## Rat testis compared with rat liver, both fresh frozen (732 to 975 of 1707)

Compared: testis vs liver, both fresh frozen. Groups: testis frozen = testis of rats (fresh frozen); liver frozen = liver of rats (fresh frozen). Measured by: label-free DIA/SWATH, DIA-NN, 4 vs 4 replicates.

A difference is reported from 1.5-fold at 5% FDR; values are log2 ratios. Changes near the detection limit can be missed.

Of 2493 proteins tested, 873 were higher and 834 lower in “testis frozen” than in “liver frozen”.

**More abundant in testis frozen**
gene	protein name	log2 fold change	same direction in	q
Rcn2	Reticulocalbin-2	+2.0	4/4	0.01
Wbp11	WW domain-binding protein 11	+2.0	4/4	3e-05
Psmb6	Proteasome subunit beta type-6	+2.0	4/4	5e-06
Cct3	T-complex protein 1 subunit gamma	+1.9	4/4	2e-09
Pebp1	Phosphatidylethanolamine-binding protein 1	+1.9	4/4	6e-09
Sccpdh	Saccharopine dehydrogenase-like oxidoreductase	+1.9	4/4	1e-08
Smn1	Survival motor neuron protein	+1.9	4/4	0.0001
Khdrbs1	KH domain-containing, RNA-binding, signal transduction-associated protein 1	+1.9	4/4	7e-06
Nudc	Nuclear migration protein nudC	+1.9	4/4	7e-08
Gmfg	Glia maturation factor gamma	+1.9	4/4	0.002
Gtf2a1	Transcription initiation factor IIA subunit 1	+1.9	4/4	0.02
Ptges3	Prostaglandin E synthase 3	+1.9	4/4	9e-09
Stx12	Syntaxin-12	+1.9	4/4	2e-07
Dpysl2	Dihydropyrimidinase-related protein 2	+1.9	4/4	7e-09
Pip4p1	Type 1 phosphatidylinositol 4,5-bisphosphate 4-phosphatase	+1.9	4/4	0.0004
Vps33b	Vacuolar protein sorting-associated protein 33B	+1.9	4/4	0.0005
Dync1h1	Cytoplasmic dynein 1 heavy chain 1	+1.9	4/4	1e-08
Trip12	E3 ubiquitin-protein ligase TRIP12	+1.9	4/4	1e-05
Dctn4	Dynactin subunit 4	+1.9	4/4	0.0008
Gsta6	Glutathione S-transferase A6	+1.9	4/4	2e-06
Hnrnpd	Heterogeneous nuclear ribonucleoprotein D0	+1.9	4/4	2e-08
Bpnt1	3'(2'),5'-bisphosphate nucleotidase 1	+1.9	4/4	2e-07
Tcp1	T-complex protein 1 subunit alpha	+1.9	4/4	3e-08
Ran	GTP-binding nuclear protein Ran	+1.8	4/4	7e-08
Glul	Glutamine synthetase	+1.8	4/4	5e-08
Ralb	Ras-related protein Ral-B	+1.8	4/4	2e-06
Reep5	Receptor expression-enhancing protein 5	+1.8	4/4	6e-05
Ppig	Peptidyl-prolyl cis-trans isomerase G	+1.8	4/4	1e-05
Csnk2b	Casein kinase II subunit beta	+1.8	4/4	1e-05
Ubxn1	UBX domain-containing protein 1	+1.8	4/4	3e-07
Sdf4	45 kDa calcium-binding protein	+1.8	4/4	0.0003
Safb	Scaffold attachment factor B1	+1.8	4/4	7e-07
Rufy3	Protein RUFY3	+1.8	4/4	4e-05
Rpa2	Replication protein A 32 kDa subunit	+1.8	4/4	0.03
Nisch	Nischarin	+1.8	3/3	0.04
Cct4	T-complex protein 1 subunit delta	+1.8	4/4	5e-09
Hnrnpdl	Heterogeneous nuclear ribonucleoprotein D-like	+1.8	4/4	2e-05
Mt1	Metallothionein-1	+1.8	4/4	0.0003
Tpm1	Tropomyosin alpha-1 chain	+1.8	4/4	9e-05
Pcna	Proliferating cell nuclear antigen	+1.8	4/4	1e-07
Ppm1g	Protein phosphatase 1G	+1.7	4/4	8e-06
Ddx46	Probable ATP-dependent RNA helicase DDX46	+1.7	4/4	2e-06
Tsnax	Translin-associated protein X	+1.7	4/4	0.0002
Cct5	T-complex protein 1 subunit epsilon	+1.7	4/4	1e-08
Ppp4c	Serine/threonine-protein phosphatase 4 catalytic subunit	+1.7	4/4	1e-05
Atxn10	Ataxin-10	+1.7	4/4	8e-07
Polr2e	DNA-directed RNA polymerases I, II, and III subunit RPABC1	+1.7	4/4	0.02
Clip1	CAP-Gly domain-containing linker protein 1	+1.7	4/4	0.0002
Myg1	MYG1 exonuclease	+1.7	4/4	8e-06
Akap2	A-kinase anchor protein 2	+1.7	4/4	0.0002
Bgn	Biglycan	+1.7	4/4	0.004
Qki	KH domain-containing RNA-binding protein QKI	+1.7	4/4	3e-05
Yes1/Src	Tyrosine-protein kinase Yes	+1.7	4/4	0.003
Stim1	Stromal interaction molecule 1	+1.7	4/4	4e-07
Coq8b	Atypical kinase COQ8B, mitochondrial	+1.7	4/4	0.0005
Me1	NADP-dependent malic enzyme	+1.7	4/4	3e-07
Gps1	COP9 signalosome complex subunit 1	+1.7	4/4	2e-05
Baiap2	BAR/IMD domain-containing adapter protein 2	+1.7	4/4	4e-05
Rdh10	Retinol dehydrogenase 10	+1.7	3/3	0.003
Parp1	Poly [ADP-ribose] polymerase 1	+1.7	4/4	1e-07
Ghitm	Growth hormone-inducible transmembrane protein	+1.7	4/4	6e-07
Ugt1a7	UDP-glucuronosyltransferase 1A7	+1.7	4/4	0.0001
Snrnp200	U5 small nuclear ribonucleoprotein 200 kDa helicase	+1.7	4/4	5e-07
Idh3a	Isocitrate dehydrogenase [NAD] subunit alpha, mitochondrial	+1.7	4/4	7e-08
Mat2a	S-adenosylmethionine synthase isoform type-2	+1.7	4/4	2e-06
Aars2	Alanine--tRNA ligase, mitochondrial	+1.6	4/4	2e-05
Anp32e	Acidic leucine-rich nuclear phosphoprotein 32 family member E	+1.6	4/4	0.0002
Hnrnpl	Heterogeneous nuclear ribonucleoprotein L	+1.6	4/4	4e-08
Gtpbp1	GTP-binding protein 1	+1.6	4/4	0.0003
Snrpb/Snrpn	Small nuclear ribonucleoprotein-associated protein B	+1.6	4/4	7e-06
Cdc5l	Cell division cycle 5-like protein	+1.6	4/4	2e-05
Csrp3	Cysteine and glycine-rich protein 3	+1.6	3/3	0.007
Trappc4	Trafficking protein particle complex subunit 4	+1.6	4/4	0.0003
Dync1i2	Cytoplasmic dynein 1 intermediate chain 2	+1.6	4/4	4e-07
Sh3gl1	Endophilin-A2	+1.6	4/4	2e-06
Rbbp7	Histone-binding protein RBBP7	+1.6	4/4	5e-07
Prkar1a	cAMP-dependent protein kinase type I-alpha regulatory subunit	+1.6	4/4	1e-07
Pafah1b1	Platelet-activating factor acetylhydrolase IB subunit alpha	+1.6	4/4	2e-07
Mta1	Metastasis-associated protein MTA1	+1.6	4/4	0.0002
Ssb	Lupus La protein homolog	+1.6	4/4	2e-07
Prpf19	Pre-mRNA-processing factor 19	+1.6	4/4	4e-08
Vars1	Valine--tRNA ligase	+1.6	4/4	4e-08
Otub1	Ubiquitin thioesterase OTUB1	+1.6	4/4	2e-08
Dync1li1	Cytoplasmic dynein 1 light intermediate chain 1	+1.6	4/4	6e-05
Rfc2	Replication factor C subunit 2	+1.6	4/4	0.008
Skp1	S-phase kinase-associated protein 1	+1.6	4/4	1e-07
Lcmt1	Leucine carboxyl methyltransferase 1	+1.6	4/4	0.002
Ptpmt1	Phosphatidylglycerophosphatase and protein-tyrosine phosphatase 1	+1.6	4/4	3e-06
Pabpc1	Polyadenylate-binding protein 1	+1.6	4/4	1e-08
Ik	Protein Red	+1.5	4/4	5e-06
Ythdc1	YTH domain-containing protein 1	+1.5	4/4	0.01
Rnps1	RNA-binding protein with serine-rich domain 1	+1.5	4/4	8e-06
Srsf5	Serine/arginine-rich splicing factor 5	+1.5	4/4	2e-05
Ap2b1	AP-2 complex subunit beta	+1.5	4/4	2e-07
P20759	Ig gamma-1 chain C region	+1.5	4/4	0.0004
Tfrc	Transferrin receptor protein 1	+1.5	4/4	0.0001
Eif4a3	Eukaryotic initiation factor 4A-III	+1.5	4/4	2e-06
Cops2	COP9 signalosome complex subunit 2	+1.5	4/4	2e-06
Hnrnpf	Heterogeneous nuclear ribonucleoprotein F	+1.5	4/4	3e-08
Pir	Pirin	+1.5	4/4	0.002
Set	Protein SET	+1.5	4/4	5e-07
Agfg1	Arf-GAP domain and FG repeat-containing protein 1	+1.5	4/4	6e-06
Marcks	Myristoylated alanine-rich C-kinase substrate	+1.5	4/4	2e-07
Rala	Ras-related protein Ral-A	+1.5	4/4	5e-05

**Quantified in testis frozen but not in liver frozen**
gene	protein name	replicates detected
Angel1	Protein angel homolog 1	4/4
Tax1bp1	Tax1-binding protein 1 homolog	4/4
Hat1	Histone acetyltransferase type B catalytic subunit	4/4
Pnma1	Paraneoplastic antigen Ma1 homolog	4/4
Cdkn2aip	CDKN2A-interacting protein	4/4
Klhl36	Kelch-like protein 36	4/4
Ppp1r14b	Protein phosphatase 1 regulatory subunit 14B	4/4
Rab28	Ras-related protein Rab-28	4/4
Ak8	Adenylate kinase 8	4/4
Ppp1r9a	Neurabin-1	4/4
Ssx2ip	Afadin- and alpha-actinin-binding protein	4/4
Izumo1	Izumo sperm-egg fusion protein 1	4/4
Adam1	Disintegrin and metalloproteinase domain-containing protein 1	4/4
Sfr1	Swi5-dependent recombination DNA repair protein 1 homolog	4/4
Pih1d1	PIH1 domain-containing protein 1	4/4
Ggnbp1	Gametogenetin-binding protein 1	4/4
Folh1	Glutamate carboxypeptidase 2	4/4
Lnpep	Leucyl-cystinyl aminopeptidase	4/4
Garin3	Golgi-associated RAB2B interactor protein 3	4/4
Gnao1	Guanine nucleotide-binding protein G(o) subunit alpha	4/4
Bcam	Basal cell adhesion molecule	4/4
Cfdp1	Craniofacial development protein 1	4/4
Sumo2	Small ubiquitin-related modifier 2	4/4
Map1s	Microtubule-associated protein 1S	4/4
Clasp2	CLIP-associating protein 2	4/4
Ppp1r9b	Neurabin-2	4/4
Dnaaf2	Protein kintoun	4/4
Sirt1	NAD-dependent protein deacetylase sirtuin-1	4/4
Strbp	Spermatid perinuclear RNA-binding protein	4/4
Gas7	Growth arrest-specific protein 7	4/4
Hemgn	Hemogen	4/4
Bbs2	BBSome complex member BBS2	4/4
Smg9	Nonsense-mediated mRNA decay factor SMG9	4/4
Drc1	Dynein regulatory complex protein 1	4/4
Dnajc5b	DnaJ homolog subfamily C member 5B	4/4

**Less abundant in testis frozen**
gene	protein	log2 fold change	same direction in	q
Eci2	Enoyl-CoA delta isomerase 2	-2.2	4/4	5e-09
Myh9	Myosin-9	-2.2	4/4	3e-08
Fh	Fumarate hydratase, mitochondrial	-2.2	4/4	5e-09
Aldh1b1	Aldehyde dehydrogenase X, mitochondrial	-2.2	2/2	0.01
Hsd17b4	Peroxisomal multifunctional enzyme type 2	-2.2	4/4	3e-08
Mlycd	Malonyl-CoA decarboxylase, mitochondrial	-2.2	4/4	6e-06
Lipa	Lysosomal acid lipase/cholesteryl ester hydrolase	-2.2	2/2	0.0001
Psme1	Proteasome activator complex subunit 1	-2.2	4/4	3e-08
Mcfd2	Multiple coagulation factor deficiency protein 2 homolog	-2.2	4/4	9e-07
Tkt	Transketolase	-2.2	4/4	2e-09
Stat5b	Signal transducer and activator of transcription 5B	-2.2	4/4	0.0001
Hadh	Hydroxyacyl-coenzyme A dehydrogenase, mitochondrial	-2.2	4/4	6e-08
Eci1	Enoyl-CoA delta isomerase 1, mitochondrial	-2.2	4/4	7e-09
Etfdh	Electron transfer flavoprotein-ubiquinone oxidoreductase, mitochondrial	-2.2	4/4	4e-09
A2m	Alpha-2-macroglobulin	-2.2	3/3	0.03
Mbl1	Mannose-binding protein A	-2.2	2/2	2e-05
Sts	Steryl-sulfatase	-2.2	4/4	7e-07
Esd	S-formylglutathione hydrolase	-2.2	4/4	4e-08
Ftl1/Ripor2	Ferritin light chain 1	-2.1	4/4	3e-09
Ephx2	Bifunctional epoxide hydrolase 2	-2.1	4/4	7e-08
Q5U2Q3	Ester hydrolase C11orf54 homolog	-2.1	4/4	2e-07
Pccb	Propionyl-CoA carboxylase beta chain, mitochondrial	-2.1	4/4	7e-08
Galt	Galactose-1-phosphate uridylyltransferase	-2.1	3/3	0.0001
Mvk	Mevalonate kinase	-2.1	4/4	6e-05
Hmgcs1	Hydroxymethylglutaryl-CoA synthase, cytoplasmic	-2.1	4/4	5e-08
Xdh	Xanthine dehydrogenase/oxidase	-2.1	4/4	9e-09
Ivd	Isovaleryl-CoA dehydrogenase, mitochondrial	-2.1	4/4	5e-09
Psmb9	Proteasome subunit beta type-9	-2.1	4/4	5e-07
C4bpa	C4b-binding protein alpha chain	-2.1	4/4	6e-05
Gstt1	Glutathione S-transferase theta-1	-2.0	4/4	5e-07
Cyp51a1	Lanosterol 14-alpha demethylase	-2.0	4/4	8e-07
Qdpr	Dihydropteridine reductase	-2.0	4/4	3e-09
Lactb2	Endoribonuclease LACTB2	-2.0	4/4	3e-07
A1m	Alpha-1-macroglobulin	-2.0	4/4	0.0001
Aco1	Cytoplasmic aconitate hydratase	-2.0	4/4	4e-09
Enpp3	Ectonucleotide pyrophosphatase/phosphodiesterase family member 3	-2.0	3/3	0.0005
Lrrc59	Leucine-rich repeat-containing protein 59	-2.0	4/4	3e-09
Acad11	Acyl-CoA dehydrogenase family member 11	-2.0	4/4	2e-07
Icam1	Intercellular adhesion molecule 1	-2.0	2/2	0.01
Sar1b	Small COPII coat GTPase SAR1B	-2.0	4/4	2e-08
Fahd1	Oxaloacetate tautomerase FAHD1, mitochondrial	-2.0	4/4	0.005
Mthfd1	C-1-tetrahydrofolate synthase, cytoplasmic	-2.0	4/4	2e-09
Plxna3	Plexin-A3	-2.0	4/4	8e-05
Apoc1	Apolipoprotein C-I	-2.0	4/4	0.0002
Abcd3	ATP-binding cassette sub-family D member 3	-2.0	4/4	8e-07
Gpam	Glycerol-3-phosphate acyltransferase 1, mitochondrial	-2.0	4/4	9e-06
Psmb10	Proteasome subunit beta type-10	-2.0	4/4	2e-07
Plgrkt	Plasminogen receptor (KT)	-2.0	4/4	9e-06
P02761	Major urinary protein	-2.0	4/4	0.001
Psmb8	Proteasome subunit beta type-8	-2.0	4/4	9e-06
Dhcr7	7-dehydrocholesterol reductase	-2.0	4/4	3e-06
Fahd2a	Oxaloacetate tautomerase Fahd2a, mitochondrial	-2.0	4/4	1e-08
Cyb5b	Cytochrome b5 type B	-2.0	4/4	4e-06
Gmppa	Mannose-1-phosphate guanylyltransferase regulatory subunit alpha	-2.0	4/4	8e-06
Hspd1	60 kDa heat shock protein, mitochondrial	-2.0	4/4	2e-09
Adk	Adenosine kinase	-1.9	4/4	4e-08
Apoa2	Apolipoprotein A-II	-1.9	4/4	0.0001
Anpep	Aminopeptidase N	-1.9	3/3	0.004
Ezr	Ezrin	-1.9	4/4	0.0002
Hsph1	Heat shock protein 105 kDa	-1.9	4/4	5e-08
Acaa2	3-ketoacyl-CoA thiolase, mitochondrial	-1.9	4/4	5e-08
Pcca	Propionyl-CoA carboxylase alpha chain, mitochondrial	-1.9	4/4	4e-08
Sycp2	Synaptonemal complex protein 2	-1.9	4/4	0.04
Pycr3	Pyrroline-5-carboxylate reductase 3	-1.9	4/4	1e-07
Mpc1	Mitochondrial pyruvate carrier 1	-1.9	4/4	2e-05
Rbp1	Retinol-binding protein 1	-1.9	4/4	8e-09
Dlst	Dihydrolipoyllysine-residue succinyltransferase component of 2-oxoglutarate dehydrogenase complex, mitochondrial	-1.9	4/4	2e-08
Actn4	Alpha-actinin-4	-1.9	4/4	1e-06
Mccc1	Methylcrotonoyl-CoA carboxylase subunit alpha, mitochondrial	-1.9	4/4	2e-07
Retsat	All-trans-retinol 13,14-reductase	-1.9	4/4	9e-06
Bdh2	Dehydrogenase/reductase SDR family member 6	-1.9	2/2	0.0004
Cxadr	Coxsackievirus and adenovirus receptor homolog	-1.9	2/2	0.004
Aldh9a1	4-trimethylaminobutyraldehyde dehydrogenase	-1.9	4/4	1e-09
Aifm1	Apoptosis-inducing factor 1, mitochondrial	-1.9	4/4	4e-08
Abhd5	1-acylglycerol-3-phosphate O-acyltransferase ABHD5	-1.9	4/4	0.0004
Sod1	Superoxide dismutase [Cu-Zn]	-1.8	4/4	6e-08
Sec61a1	Protein transport protein Sec61 subunit alpha isoform 1	-1.8	4/4	3e-06
Acat1	Acetyl-CoA acetyltransferase, mitochondrial	-1.8	4/4	1e-08
Lima1	LIM domain and actin-binding protein 1	-1.8	4/4	6e-07
Lonp2	Lon protease homolog 2, peroxisomal	-1.8	3/3	6e-05
Slc25a1	Tricarboxylate transport protein, mitochondrial	-1.8	4/4	6e-06
Psme2	Proteasome activator complex subunit 2	-1.8	4/4	3e-08
Arfgap2	ADP-ribosylation factor GTPase-activating protein 2	-1.8	4/4	8e-07
Mdh2	Malate dehydrogenase, mitochondrial	-1.7	4/4	2e-09
Emc2	ER membrane protein complex subunit 2	-1.7	4/4	2e-06
Ctnnb1	Catenin beta-1	-1.7	4/4	2e-06
Ctss	Cathepsin S	-1.7	2/2	0.0002
Fads2	Acyl-CoA 6-desaturase	-1.7	4/4	9e-06
Hacl1	2-hydroxyacyl-CoA lyase 1	-1.7	4/4	2e-07
D2hgdh	D-2-hydroxyglutarate dehydrogenase, mitochondrial	-1.7	4/4	6e-05
Fam210a	Protein FAM210A	-1.7	2/2	0.01
M6pr	Cation-dependent mannose-6-phosphate receptor	-1.7	4/4	2e-06
Txnrd2	Thioredoxin reductase 2, mitochondrial	-1.7	4/4	4e-07
Itpr3	Inositol 1,4,5-trisphosphate-gated calcium channel ITPR3	-1.7	3/3	0.009
Gpt	Alanine aminotransferase 1	-1.7	2/2	0.0003
Tars1	Threonine--tRNA ligase 1, cytoplasmic	-1.7	4/4	4e-07
Gss	Glutathione synthetase	-1.7	4/4	9e-08
Ephx1	Epoxide hydrolase 1	-1.7	4/4	7e-06
Pdxk	Pyridoxal kinase	-1.7	4/4	1e-07
Nherf1	Na(+)/H(+) exchange regulatory cofactor NHE-RF1	-1.7	4/4	1e-07
Rab9a	Ras-related protein Rab-9A	-1.7	4/4	8e-06
Isoc1	Isochorismatase domain-containing protein 1	-1.6	4/4	4e-07
P08932	T-kininogen 2	-1.6	4/4	1e-05
Nln	Neurolysin, mitochondrial	-1.6	4/4	4e-07
Sdhb	Succinate dehydrogenase [ubiquinone] iron-sulfur subunit, mitochondrial	-1.6	4/4	4e-08